**GPC1 (Glypican-1), Canis lupus**

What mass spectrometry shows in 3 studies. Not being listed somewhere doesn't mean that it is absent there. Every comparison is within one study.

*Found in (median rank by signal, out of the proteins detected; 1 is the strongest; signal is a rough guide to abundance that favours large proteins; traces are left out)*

endothelial colony-forming cells  rank 2500 of 7200 (1 study)

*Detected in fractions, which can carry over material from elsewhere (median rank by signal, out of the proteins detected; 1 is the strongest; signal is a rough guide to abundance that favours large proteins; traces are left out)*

MDCK cells, extracellular vesicles  rank 160 of 780 (1 study)

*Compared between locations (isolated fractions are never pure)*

SEC fraction 3 (EV-enriched) vs intact CSF — pooled cerebrospinal fluid from dogs — 8.3× higher (n=3)